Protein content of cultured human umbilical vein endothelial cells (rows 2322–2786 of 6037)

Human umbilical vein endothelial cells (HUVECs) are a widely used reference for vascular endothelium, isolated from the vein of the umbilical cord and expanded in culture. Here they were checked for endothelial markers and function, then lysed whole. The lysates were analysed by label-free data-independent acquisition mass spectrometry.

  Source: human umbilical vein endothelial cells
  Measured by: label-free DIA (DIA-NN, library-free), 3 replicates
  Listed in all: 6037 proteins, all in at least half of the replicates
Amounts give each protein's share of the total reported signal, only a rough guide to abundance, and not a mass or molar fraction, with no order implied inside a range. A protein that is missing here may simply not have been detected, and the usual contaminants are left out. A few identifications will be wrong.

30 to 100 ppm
  AAAS (Aladin)
  AAMP (Angio-associated migratory cell protein)
  ABCB7 (Iron-sulfur clusters transporter ABCB7, mitochondrial)
  ABHD11 (sn-1-specific diacylglycerol lipase ABHD11)
  ABHD16A (Phosphatidylserine lipase ABHD16A)
  ACACA (Acetyl-CoA carboxylase 1)
  ACACB/ACACA (Acetyl-CoA carboxylase 2)
  ACADS (Short-chain specific acyl-CoA dehydrogenase, mitochondrial)
  ACOT8 (Acyl-coenzyme A thioesterase 8)
  ACTR10 (Actin-related protein 10)
  ADK (Adenosine kinase)
  ADPRS (ADP-ribosylhydrolase ARH3)
  AFDN (Afadin)
  AKAP8 (A-kinase anchor protein 8)
  AKT1 (RAC-alpha serine/threonine-protein kinase)
  ALDH1A2 (Retinal dehydrogenase 2)
  ALDH1B1 (Aldehyde dehydrogenase X, mitochondrial)
  ALDH3A2 (Aldehyde dehydrogenase family 3 member A2)
  ALG5 (Dolichyl-phosphate beta-glucosyltransferase)
  ANAPC7 (Anaphase-promoting complex subunit 7)
  ANTXR2 (Anthrax toxin receptor 2)
  AP1S1 (AP-1 complex subunit sigma-1A)
  AP3S1 (AP-3 complex subunit sigma-1)
  APIP (Methylthioribulose-1-phosphate dehydratase)
  APOO (MICOS complex subunit MIC26)
  ARFGAP2 (ADP-ribosylation factor GTPase-activating protein 2)
  ARHGAP24 (Rho GTPase-activating protein 24)
  ARHGAP29 (Rho GTPase-activating protein 29)
  ARVCF (Splicing regulator ARVCF)
  ASAH1 (Acid ceramidase)
  ASCC2 (Activating signal cointegrator 1 complex subunit 2)
  ASCC3 (Activating signal cointegrator 1 complex subunit 3)
  ATG3 (Ubiquitin-like-conjugating enzyme ATG3)
  ATG4B (Cysteine protease ATG4B)
  ATP2C1 (Calcium-transporting ATPase type 2C member 1)
  ATP6AP2 (Renin receptor)
  ATP6V0A2 (V-type proton ATPase 116 kDa subunit a 2)
  AZGP1 (Zinc-alpha-2-glycoprotein)
  B4GALT1 (Beta-1,4-galactosyltransferase 1)
  BIN1 (Myc box-dependent-interacting protein 1)
  BST1 (ADP-ribosyl cyclase/cyclic ADP-ribose hydrolase 2)
  C11orf68 (UPF0696 protein C11orf68)
  C8orf82 (UPF0598 protein C8orf82)
  CACNA2D1 (Voltage-dependent calcium channel subunit alpha-2/delta-1)
  CALM1/CALM2/CALM3 (Calmodulin-1)
  CAMK2B/CAMK2G (Calcium/calmodulin-dependent protein kinase type II subunit beta)
  CAMK2D (Calcium/calmodulin-dependent protein kinase type II subunit delta)
  CASP8AP2 (CASP8-associated protein 2)
  CBL (E3 ubiquitin-protein ligase CBL)
  CCNH (Cyclin-H)
  CCZ1B/CCZ1 (Vacuolar fusion protein CCZ1 homolog B)
  CD59 (CD59 glycoprotein)
  CDC40 (Pre-mRNA-processing factor 17)
  CDC42EP1 (Cdc42 effector protein 1)
  CDH13 (Cadherin-13)
  CDH2 (Cadherin-2)
  CDK11B (Cyclin-dependent kinase 11B)
  CDK13/CDK12 (Cyclin-dependent kinase 13)
  CDK2 (Cyclin-dependent kinase 2)
  CERS2 (Ceramide synthase 2)
  CHAMP1 (Chromosome alignment-maintaining phosphoprotein 1)
  CHCHD3 (MICOS complex subunit MIC19)
  CHID1 (Chitinase domain-containing protein 1)
  CHLSN (Protein cholesin)
  CHMP4A (Charged multivesicular body protein 4a)
  CIAPIN1 (Anamorsin)
  CLASP1 (CLIP-associating protein 1)
  CLINT1 (Clathrin interactor 1)
  CLPP (ATP-dependent Clp protease proteolytic subunit, mitochondrial)
  CLUH (Clustered mitochondria protein homolog)
  CMBL (Carboxymethylenebutenolidase homolog)
  CNOT1 (CCR4-NOT transcription complex subunit 1)
  CNOT2 (CCR4-NOT transcription complex subunit 2)
  CNTNAP3 (Contactin-associated protein-like 3)
  COASY (Bifunctional coenzyme A synthase)
  COG1 (Conserved oligomeric Golgi complex subunit 1)
  COG5 (Conserved oligomeric Golgi complex subunit 5)
  COG6 (Conserved oligomeric Golgi complex subunit 6)
  COL13A1 (Collagen alpha-1(XIII) chain)
  COL6A3 (Collagen alpha-3(VI) chain)
  COMMD4 (COMM domain-containing protein 4)
  COPS7A (COP9 signalosome complex subunit 7a)
  COPS8 (COP9 signalosome complex subunit 8)
  COX11 (Cytochrome c oxidase assembly protein COX11, mitochondrial)
  COX6C (Cytochrome c oxidase subunit 6C)
  CPVL (Probable serine carboxypeptidase CPVL)
  CRAT (Carnitine O-acetyltransferase)
  CSNK2B (Casein kinase II subunit beta)
  CST3 (Cystatin-C)
  CTBP2 (C-terminal-binding protein 2)
  CTPS2 (CTP synthase 2)
  CTR9 (RNA polymerase-associated protein CTR9 homolog)
  CUL5 (Cullin-5)
  CWC15 (Spliceosome-associated protein CWC15 homolog)
  CYFIP2 (Cytoplasmic FMR1-interacting protein 2)
  CYRIA (CYFIP-related Rac1 interactor A)
  CZIB (CXXC motif containing zinc binding protein)
  DAD1 (Dolichyl-diphosphooligosaccharide--protein glycosyltransferase subunit DAD1)
  DCAF7 (DDB1- and CUL4-associated factor 7)
  DCAF8 (DDB1- and CUL4-associated factor 8)
  DDX20 (Probable ATP-dependent RNA helicase DDX20)
  DDX23 (Probable ATP-dependent RNA helicase DDX23)
  DDX27 (Probable ATP-dependent RNA helicase DDX27)
  DDX56 (Probable ATP-dependent RNA helicase DDX56)
  DECR2 (Peroxisomal 2,4-dienoyl-CoA reductase [(3E)-enoyl-CoA-producing])
  DGKA (Diacylglycerol kinase alpha)
  DGLUCY (D-glutamate cyclase, mitochondrial)
  DHX16 (Pre-mRNA-splicing factor ATP-dependent RNA helicase DHX16)
  DHX29 (ATP-dependent RNA helicase DHX29)
  DHX36 (ATP-dependent DNA/RNA helicase DHX36)
  DHX38 (Pre-mRNA-splicing factor ATP-dependent RNA helicase PRP16)
  DIDO1 (Death-inducer obliterator 1)
  DLGAP4 (Disks large-associated protein 4)
  DNAAF5 (Dynein axonemal assembly factor 5)
  DNAJB6 (DnaJ homolog subfamily B member 6)
  DNAJC1 (DnaJ homolog subfamily C member 1)
  DNAJC7 (DnaJ homolog subfamily C member 7)
  DNMBP (Dynamin-binding protein)
  DPCD (Protein DPCD)
  DSP (Desmoplakin)
  DST (Dystonin)
  DUSP16 (Dual specificity protein phosphatase 16)
  DYNLT1 (Dynein light chain Tctex-type 1)
  ECI1 (Enoyl-CoA delta isomerase 1, mitochondrial)
  ECSIT (Evolutionarily conserved signaling intermediate in Toll pathway, mitochondrial)
  EI24 (Etoposide-induced protein 2.4 homolog)
  EIF2B1 (Translation initiation factor eIF2B subunit alpha)
  EIF3J (Eukaryotic translation initiation factor 3 subunit J)
  EIF3K (Eukaryotic translation initiation factor 3 subunit K)
  ELAC2 (Zinc phosphodiesterase ELAC protein 2)
  ELMO2 (Engulfment and cell motility protein 2)
  EMP3 (Epithelial membrane protein 3)
  ENO2 (Gamma-enolase)
  EPB41L4B (Band 4.1-like protein 4B)
  EPHX1 (Epoxide hydrolase 1)
  ERCC2 (General transcription and DNA repair factor IIH helicase subunit XPD)
  ERMP1 (Endoplasmic reticulum metallopeptidase 1)
  ESM1 (Endothelial cell-specific molecule 1)
  EXD2 (Exonuclease 3'-5' domain-containing protein 2)
  EXOC5 (Exocyst complex component 5)
  EXOSC10 (Exosome complex component 10)
  EXOSC3 (Exosome complex component RRP40)
  FAH (Fumarylacetoacetase)
  FAM50A (Protein FAM50A)
  FAR2 (Fatty acyl-CoA reductase 2)
  FBXL18 (F-box/LRR-repeat protein 18)
  FBXO7 (F-box only protein 7)
  FECH (Ferrochelatase, mitochondrial)
  FGD5 (FYVE, RhoGEF and PH domain-containing protein 5)
  FLAD1 (FAD synthase)
  FMNL3 (Formin-like protein 3)
  FNDC3A (Fibronectin type-III domain-containing protein 3A)
  FOCAD (Focadhesin)
  FRYL (Protein furry homolog-like)
  FTO (Alpha-ketoglutarate-dependent dioxygenase FTO)
  FTSJ3 (pre-rRNA 2'-O-ribose RNA methyltransferase FTSJ3)
  GAK (Cyclin-G-associated kinase)
  GALNS (N-acetylgalactosamine-6-sulfatase)
  GAR1 (H/ACA ribonucleoprotein complex subunit 1)
  GATD1 (Glutamine amidotransferase-like class 1 domain-containing protein 1)
  GCDH (Glutaryl-CoA dehydrogenase, mitochondrial)
  GCLM (Glutamate--cysteine ligase regulatory subunit)
  GEMIN5 (Gem-associated protein 5)
  GGCX (Vitamin K-dependent gamma-carboxylase)
  GIGYF2 (GRB10-interacting GYF protein 2)
  GLCE (D-glucuronyl C5-epimerase)
  GMPPA (Mannose-1-phosphate guanylyltransferase regulatory subunit alpha)
  GNAI1 (Guanine nucleotide-binding protein G(i) subunit alpha-1)
  GNL2 (Nucleolar GTP-binding protein 2)
  GOLGA2 (Golgin subfamily A member 2)
  GOLPH3 (Golgi phosphoprotein 3)
  GOSR1 (Golgi SNAP receptor complex member 1)
  GPD1L (Glycerol-3-phosphate dehydrogenase 1-like protein)
  GPN1 (GPN-loop GTPase 1)
  GPX7 (Glutathione peroxidase 7)
  GRAP (GRB2-related adapter protein)
  GRB2 (Growth factor receptor-bound protein 2)
  GSDME (Gasdermin-E)
  GSK3B (Glycogen synthase kinase-3 beta)
  GTF2F1 (General transcription factor IIF subunit 1)
  GTF2F2 (General transcription factor IIF subunit 2)
  GTF3C4 (General transcription factor 3C polypeptide 4)
  GTPBP1 (GTP-binding protein 1)
  GUSB (Beta-glucuronidase)
  HAGH (Hydroxyacylglutathione hydrolase, mitochondrial)
  HARS2 (Histidine--tRNA ligase, mitochondrial)
  HCCS (Holocytochrome c-type synthase)
  HEATR3 (HEAT repeat-containing protein 3)
  HECTD1 (E3 ubiquitin-protein ligase HECTD1)
  HECTD3 (E3 ubiquitin-protein ligase HECTD3)
  HELZ2 (3'-5' exoribonuclease HELZ2)
  HIP1 (Huntingtin-interacting protein 1)
  HMBS (Porphobilinogen deaminase)
  HNRNPLL (Heterogeneous nuclear ribonucleoprotein L-like)
  HTRA1 (Serine protease HTRA1)
  IDUA (Alpha-L-iduronidase)
  IFI44 (Interferon-induced protein 44)
  IFIT5 (Interferon-induced protein with tetratricopeptide repeats 5)
  IFITM2 (Interferon-induced transmembrane protein 2)
  IL6ST (Interleukin-6 receptor subunit beta)
  ILKAP (Integrin-linked kinase-associated serine/threonine phosphatase 2C)
  IMP4 (U3 small nucleolar ribonucleoprotein protein IMP4)
  INPP4A (Inositol polyphosphate-4-phosphatase type I A)
  ISCU (Iron-sulfur cluster assembly enzyme ISCU)
  IST1 (IST1 homolog)
  KANK1 (KN motif and ankyrin repeat domain-containing protein 1)
  KIF2A (Kinesin-like protein KIF2A)
  KIFBP (KIF-binding protein)
  KRT7 (Keratin, type II cytoskeletal 7)
  LAMB2 (Laminin subunit beta-2)
  LCMT1 (Leucine carboxyl methyltransferase 1)
  LGALS3 (Galectin-3)
  LIG3 (DNA ligase 3)
  LIMA1 (LIM domain and actin-binding protein 1)
  LLPH (Protein LLP homolog)
  LMAN2L (VIP36-like protein)
  LRPAP1 (Alpha-2-macroglobulin receptor-associated protein)
  LUC7L2 (Putative RNA-binding protein Luc7-like 2)
  LUZP1 (Leucine zipper protein 1)
  LXN (Latexin)
  LYPLA2 (Acyl-protein thioesterase 2)
  MAIP1 (m-AAA protease-interacting protein 1, mitochondrial)
  MAN2B2 (Epididymis-specific alpha-mannosidase)
  MAP2K1 (Dual specificity mitogen-activated protein kinase kinase 1)
  MAPK14 (Mitogen-activated protein kinase 14)
  MBD2 (Methyl-CpG-binding domain protein 2)
  MBD3 (Methyl-CpG-binding domain protein 3)
  ME1 (NADP-dependent malic enzyme)
  MEAK7 (MTOR-associated protein MEAK7)
  MECP2 (Methyl-CpG-binding protein 2)
  MED15 (Mediator of RNA polymerase II transcription subunit 15)
  MFF (Mitochondrial fission factor)
  MICAL2 ([F-actin]-monooxygenase MICAL2)
  MMP2 (72 kDa type IV collagenase)
  MOB4 (MOB-like protein phocein)
  MPG (DNA-3-methyladenine glycosylase)
  MRPL14 (Large ribosomal subunit protein uL14m)
  MRPL2 (Large ribosomal subunit protein uL2m)
  MRPS16 (Small ribosomal subunit protein bS16m)
  MRPS18B (Small ribosomal subunit protein mS40)
  MRPS24 (Small ribosomal subunit protein uS3m)
  MRPS30 (Large ribosomal subunit protein mL65)
  MRPS6 (Small ribosomal subunit protein bS6m)
  MSH6 (DNA mismatch repair protein Msh6)
  MTFR1L (Mitochondrial fission regulator 1-like)
  MTMR6 (Phosphatidylinositol-3,5-bisphosphate 3-phosphatase MTMR6)
  MTOR (Serine/threonine-protein kinase mTOR)
  MYH14 (Myosin-14)
  MYL6B/MYL6 (Myosin light chain 6B)
  NAA25 (N-alpha-acetyltransferase 25, NatB auxiliary subunit)
  NBAS (NBAS subunit of NRZ tethering complex)
  NCBP1 (Nuclear cap-binding protein subunit 1)
  NELFCD (Negative elongation factor C/D)
  NELFE (Negative elongation factor E)
  NEMF (Ribosome quality control complex subunit NEMF)
  NMNAT1 (Nicotinamide/nicotinic acid mononucleotide adenylyltransferase 1)
  NOB1 (RNA-binding protein NOB1)
  NOC3L (Nucleolar complex protein 3 homolog)
  NOC4L (Nucleolar complex protein 4 homolog)
  NOL11 (Nucleolar protein 11)
  NOL7 (U3 small nucleolar RNA-associated protein NOL7)
  NOP16 (Nucleolar protein 16)
  NOP9 (Nucleolar protein 9)
  NPEPL1 (Probable aminopeptidase NPEPL1)
  NPTN (Neuroplastin)
  NRAS/HRAS/KRAS (GTPase NRas)
  NRP2 (Neuropilin-2)
  NSA2 (Ribosome biogenesis protein NSA2 homolog)
  NTMT1 (N-terminal Xaa-Pro-Lys N-methyltransferase 1)
  NTN4 (Netrin-4)
  NTPCR (Cancer-related nucleoside-triphosphatase)
  NUFIP2 (FMR1-interacting protein NUFIP2)
  NUP107 (Nuclear pore complex protein Nup107)
  NUP188 (Nucleoporin NUP188)
  NUP214 (Nuclear pore complex protein Nup214)
  NUP43 (Nucleoporin Nup43)
  NUP58 (Nucleoporin p58/p45)
  OAS1 (2'-5'-oligoadenylate synthase 1)
  OGA (Protein O-GlcNAcase)
  OTUB1 (Ubiquitin thioesterase OTUB1)
  PACS1 (Phosphofurin acidic cluster sorting protein 1)
  PAIP1 (Polyadenylate-binding protein-interacting protein 1)
  PAK1IP1 (p21-activated protein kinase-interacting protein 1)
  PAXX (Protein PAXX)
  PCYOX1L (Prenylcysteine oxidase 1-like)
  PCYT1A (Choline-phosphate cytidylyltransferase A)
  PDCD4 (Programmed cell death protein 4)
  PDS5A (Sister chromatid cohesion protein PDS5 homolog A)
  PEF1 (Peflin)
  PEX14 (Peroxisomal membrane protein PEX14)
  PGAM5 (Serine/threonine-protein phosphatase PGAM5, mitochondrial)
  PGP (Glycerol-3-phosphate phosphatase)
  PHF5A (PHD finger-like domain-containing protein 5A)
  PIK3R4 (Phosphoinositide 3-kinase regulatory subunit 4)
  PLAU (Urokinase-type plasminogen activator)
  PLEKHA1 (Pleckstrin homology domain-containing family A member 1)
  PLEKHO2 (Pleckstrin homology domain-containing family O member 2)
  PLPP3 (Phospholipid phosphatase 3)
  PLXNA2 (Plexin-A2)
  PMPCB (Mitochondrial-processing peptidase subunit beta)
  PNKP (Bifunctional polynucleotide phosphatase/kinase)
  POFUT2 (GDP-fucose protein O-fucosyltransferase 2)
  POLR1A (DNA-directed RNA polymerase I subunit RPA1)
  POLR1F (DNA-directed RNA polymerase I subunit RPA43)
  POLR2G (DNA-directed RNA polymerase II subunit RPB7)
  PPIE (Peptidyl-prolyl cis-trans isomerase E)
  PPP1R13L (RelA-associated inhibitor)
  PPP2R5B (Serine/threonine-protein phosphatase 2A 56 kDa regulatory subunit beta isoform)
  PPP3CB/PPP3CC/PPP3CA (Serine/threonine-protein phosphatase 2B catalytic subunit beta isoform)
  PPP4R2 (Serine/threonine-protein phosphatase 4 regulatory subunit 2)
  PPWD1 (Peptidylprolyl isomerase domain and WD repeat-containing protein 1)
  PRKCH (Protein kinase C eta type)
  PRKD2 (Serine/threonine-protein kinase D2)
  PRP4K (Serine/threonine-protein kinase PRP4 homolog)
  PRPF38B (Pre-mRNA-splicing factor 38B)
  PRPSAP1 (Phosphoribosyl pyrophosphate synthase-associated protein 1)
  PRRC2C (Protein PRRC2C)
  PSAT1 (Phosphoserine aminotransferase)
  PSME4 (Proteasome activator complex subunit 4)
  PSPH (Phosphoserine phosphatase)
  PTBP3 (Polypyrimidine tract-binding protein 3)
  PTGR3 (Prostaglandin reductase 3)
  PTPN12 (Tyrosine-protein phosphatase non-receptor type 12)
  PTPRA (Receptor-type tyrosine-protein phosphatase alpha)
  PUM1 (Pumilio homolog 1)
  PUS1 (Pseudouridylate synthase 1 homolog)
  PXDNL (Probable oxidoreductase PXDNL)
  QRICH1 (Transcriptional regulator QRICH1)
  QSOX2 (Sulfhydryl oxidase 2)
  RAB31 (Ras-related protein Rab-31)
  RAB3D (Ras-related protein Rab-3D)
  RAB3GAP1 (Rab3 GTPase-activating protein catalytic subunit)
  RAB3GAP2 (Rab3 GTPase-activating protein non-catalytic subunit)
  RAB9A (Ras-related protein Rab-9A)
  RABGAP1 (Rab GTPase-activating protein 1)
  RABGGTA (Geranylgeranyl transferase type-2 subunit alpha)
  RBBP4 (Histone-binding protein RBBP4)
  RBM10 (RNA-binding protein 10)
  RBM12B (RNA-binding protein 12B)
  RBM28 (RNA-binding protein 28)
  RBMS2 (RNA-binding motif, single-stranded-interacting protein 2)
  RELA (Transcription factor p65)
  REXO2 (Oligoribonuclease, mitochondrial)
  RHOG (Rho-related GTP-binding protein RhoG)
  RNMT (mRNA cap guanine-N(7) methyltransferase)
  ROMO1 (Reactive oxygen species modulator 1)
  RPP30 (Ribonuclease P protein subunit p30)
  RPRD1A (Regulation of nuclear pre-mRNA domain-containing protein 1A)
  RRAGC (Ras-related GTP-binding protein C)
  RRM1 (Ribonucleoside-diphosphate reductase large subunit)
  S100A13 (Protein S100-A13)
  SAFB (Scaffold attachment factor B1)
  SAR1B (Small COPII coat GTPase SAR1B)
  SCAF4 (SR-related and CTD-associated factor 4)
  SCAF8 (SR-related and CTD-associated factor 8)
  SCAMP3 (Secretory carrier-associated membrane protein 3)
  SCARF1 (Scavenger receptor class F member 1)
  SCPEP1 (Retinoid-inducible serine carboxypeptidase)
  SCRIB (Protein scribble homolog)
  SDAD1 (Protein SDA1 homolog)
  SEC11C (Signal peptidase complex catalytic subunit SEC11C)
  SEC16A (Protein transport protein Sec16A)
  SEL1L (Protein sel-1 homolog 1)
  SETD3 (Actin-histidine N-methyltransferase)
  SETD7 (Histone-lysine N-methyltransferase SETD7)
  SH3BP4 (SH3 domain-binding protein 4)
  SH3GLB2 (Endophilin-B2)
  SH3KBP1 (SH3 domain-containing kinase-binding protein 1)
  SH3PXD2B (SH3 and PX domain-containing protein 2B)
  SIL1 (Nucleotide exchange factor SIL1)
  SIPA1 (Signal-induced proliferation-associated protein 1)
  SLC12A6/SLC12A4 (Solute carrier family 12 member 6)
  SLC25A10 (Mitochondrial dicarboxylate carrier)
  SLC27A4 (Long-chain fatty acid transport protein 4)
  SLC2A1 (Solute carrier family 2, facilitated glucose transporter member 1)
  SLC30A7 (Zinc transporter 7)
  SLC44A2 (Choline transporter-like protein 2)
  SLC4A1AP (Kanadaptin)
  SLC7A1 (High affinity cationic amino acid transporter 1)
  SLFN5 (Schlafen family member 5)
  SMARCA2/SMARCA4 (SWI/SNF-related matrix-associated actin-dependent regulator of chromatin subfamily A member 2)
  SMARCC2/SMARCC1 (SWI/SNF complex subunit SMARCC2)
  SMARCE1 (SWI/SNF-related matrix-associated actin-dependent regulator of chromatin subfamily E member 1)
  SMCHD1 (Structural maintenance of chromosomes flexible hinge domain-containing protein 1)
  SNRPB2 (U2 small nuclear ribonucleoprotein B'')
  SNRPF (Small nuclear ribonucleoprotein F)
  SNX2 (Sorting nexin-2)
  SPATS2L (SPATS2-like protein)
  SPECC1L (Cytospin-A)
  SPRYD4 (SPRY domain-containing protein 4)
  SQSTM1 (Sequestosome-1)
  SRC (Proto-oncogene tyrosine-protein kinase Src)
  SRGN (Serglycin)
  SRRM1 (Serine/arginine repetitive matrix protein 1)
  STAT5A/STAT5B (Signal transducer and activator of transcription 5A)
  STAT6 (Signal transducer and activator of transcription 6)
  STRN (Striatin)
  STRN3 (Striatin-3)
  STX16 (Syntaxin-16)
  STX4 (Syntaxin-4)
  SULT1A3/SULT1A4 (Sulfotransferase 1A3)
  SUMF1 (Formylglycine-generating enzyme)
  SUPV3L1 (ATP-dependent RNA helicase SUPV3L1, mitochondrial)
  TACC1 (Transforming acidic coiled-coil-containing protein 1)
  TBC1D13 (TBC1 domain family member 13)
  TBC1D4 (TBC1 domain family member 4)
  TBK1 (Serine/threonine-protein kinase TBK1)
  TCAF2 (TRPM8 channel-associated factor 2)
  TCERG1 (Transcription elongation regulator 1)
  TEP1 (Telomerase protein component 1)
  TFB2M (Dimethyladenosine transferase 2, mitochondrial)
  THOC1 (THO complex subunit 1)
  THOC6 (THO complex subunit 6)
  TIA1 (Cytotoxic granule associated RNA binding protein TIA1)
  TMEM192 (Transmembrane protein 192)
  TMEM263 (Transmembrane protein 263)
  TMPO (Lamina-associated polypeptide 2, isoform alpha)
  TMSB4X (Thymosin beta-4)
  TNPO3 (Transportin-3)
  TOM1 (Target of Myb1 membrane trafficking protein)
  TOR1B (Torsin-1B)
  TRAPPC4 (Trafficking protein particle complex subunit 4)
  TRIO (Triple functional domain protein)
  TRIP10 (Cdc42-interacting protein 4)
  TRMT1 (tRNA (guanine(26)-N(2))-dimethyltransferase)
  TRMT10C (tRNA methyltransferase 10 homolog C)
  TSPAN14 (Tetraspanin-14)
  TTYH3 (Protein tweety homolog 3)
  TUBGCP2 (Gamma-tubulin complex component 2)
  TXNDC15 (Thioredoxin domain-containing protein 15)
  TXNDC9 (Thioredoxin domain-containing protein 9)
  TXNL4A (Thioredoxin-like protein 4A)
  UAP1L1 (UDP-N-acetylhexosamine pyrophosphorylase-like protein 1)
  UBA7 (Ubiquitin-like modifier-activating enzyme 7)
  UBE2H (Ubiquitin-conjugating enzyme E2 H)
  UBE2J1 (Ubiquitin-conjugating enzyme E2 J1)
  UBE2Z (Ubiquitin-conjugating enzyme E2 Z)
  UBE4A (Ubiquitin conjugation factor E4 A)
  UBTF (Nucleolar transcription factor 1)
  UPP1 (Uridine phosphorylase 1)
  USP15 (Ubiquitin carboxyl-terminal hydrolase 15)
  USP9Y/USP9X (Ubiquitin carboxyl-terminal hydrolase 9Y)
  UTP15 (U3 small nucleolar RNA-associated protein 15 homolog)
  UTP18 (U3 small nucleolar RNA-associated protein 18 homolog)
  UTP20 (Small subunit processome component 20 homolog)
  UTP6 (U3 small nucleolar RNA-associated protein 6 homolog)
  VAMP2/VAMP3 (Vesicle-associated membrane protein 2)
  VAMP7 (Vesicle-associated membrane protein 7)
  VPS25 (Vacuolar protein-sorting-associated protein 25)
  VRK2 (Serine/threonine-protein kinase VRK2)
  WASHC2A (WASH complex subunit 2A)
  WASHC3 (WASH complex subunit 3)
  WBP2 (WW domain-binding protein 2)
  WDR12 (Ribosome biogenesis protein WDR12)
  WDR33 (pre-mRNA 3' end processing protein WDR33)
  WDR43 (WD repeat-containing protein 43)
  WDR75 (WD repeat-containing protein 75)
  XPO5 (Exportin-5)
  XPO7 (Exportin-7)
  XRCC1 (DNA repair protein XRCC1)
  XRCC4 (DNA repair protein XRCC4)
  YTHDF3 (YTH domain-containing family protein 3)
  ZCCHC8 (Zinc finger CCHC domain-containing protein 8)
  ZFR (Zinc finger RNA-binding protein)
  ZNF638 (Zinc finger protein 638)